## HAKAI-GFP pull-down from crosslinked nuclei of Arabidopsis thaliana seedlings compared with wild type

HAKAI is a RING-type protein, related to an animal E3 ubiquitin ligase, that belongs to the complex depositing N6-methyladenosine (m6A) on mRNA. In Arabidopsis this complex also contains the methyltransferase MTA (the METTL3 counterpart), MTB, FIP37 and virilizer (VIR). Two-week-old seedlings expressing GFP-tagged HAKAI from its own promoter in a hakai mutant were crosslinked with formaldehyde. Nuclei were isolated and the tagged protein was captured on GFP-Trap beads, with wild-type seedlings lacking any GFP bait processed in parallel as the background control.

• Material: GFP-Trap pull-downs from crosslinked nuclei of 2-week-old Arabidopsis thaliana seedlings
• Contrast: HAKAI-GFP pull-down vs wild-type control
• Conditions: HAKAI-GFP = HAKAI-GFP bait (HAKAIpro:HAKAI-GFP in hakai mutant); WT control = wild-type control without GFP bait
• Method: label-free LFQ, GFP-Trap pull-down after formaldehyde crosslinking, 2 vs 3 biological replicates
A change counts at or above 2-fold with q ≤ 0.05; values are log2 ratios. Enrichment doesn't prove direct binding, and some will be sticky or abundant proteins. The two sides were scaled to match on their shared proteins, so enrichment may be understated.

Of 52 proteins compared, 20 were enriched.

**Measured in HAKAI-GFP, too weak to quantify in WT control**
E3 ubiquitin-protein ligase HAKAI homolog (HAKAI) [Q9LFC0]: 2/2 replicates; Protein virilizer homolog (VIR) [F4J8G7]: 2/2 replicates; FIP37 (AXX17_At3g48600) [A0A178V9T4]: 2/2 replicates; MTA (AXX17_At4g12110) [A0A178V1S7]: 2/2 replicates; Hsp70-15 (AXX17_At1g74770) [A0A178W9Z4]: 2/2 replicates; (thale cress) hypothetical protein (AXX17_At1g33120) [A0A178W5Q1]: 2/2 replicates; (thale cress) hypothetical protein (AXX17_At1g50740) [A0A178WBS0]: 2/2 replicates; Histone H3 (At4g40030) [A0A178W5P9]: 2/2 replicates; LOW protein: zinc finger CCCH domain protein (MYN8.5) [A0A1P8BD90]: 2/2 replicates.
(thale cress) hypothetical protein (AXX17_At2g32810) [A0A178VS26]: 2/2 replicates; N6-adenosine-methyltransferase non-catalytic subunit MTB (MTB) [Q94AI4]: 2/2 replicates; Ubiquitin-like domain-containing protein (ARALYDRAFT_486730) [D7LSV4]: 2/2 replicates; 60S ribosomal protein L11B (At2g42740) [Q0WQZ1]: 2/2 replicates; F17H15.1/F17H15.1 (At2g25970) [O82762]: 2/2 replicates; Bifunctional inhibitor/lipid-transfer protein/seed storage 2S albumin superfamily protein (At4g22485) [A8MRQ5]: 2/2 replicates; Fructose-bisphosphate aldolase (AXX17_At3g47340) [A0A178V8L4]: 2/2 replicates; Large ribosomal subunit protein uL6 N-terminal domain-containing protein (AXX17_At1g68430) [A0A178WBP2]: 2/2 replicates; RNA helicase (AXX17_At3g00660) [A0A178V5S3]: 2/2 replicates.
BED zinc finger and hAT dimerization domain-containing protein DAYSLEEPER (DAYSLEEPER) [A0A1I9LLZ3]: 2/2 replicates; Chlorophyll a-b binding protein, chloroplastic (ARALYDRAFT_489877) [D7LY42]: 2/2 replicates.

Besides the bait, the enriched proteins include the known m6A writer components virilizer, FIP37, MTA and MTB, together with a CCCH zinc finger protein, which is consistent with HAKAI sitting inside the writer complex. Because formaldehyde crosslinking preserves indirect contacts, enrichment does not by itself mean direct binding to HAKAI. Several entries carry only uninformative names such as hypothetical protein, and some matched Arabidopsis lyrata database entries rather than thale cress ones.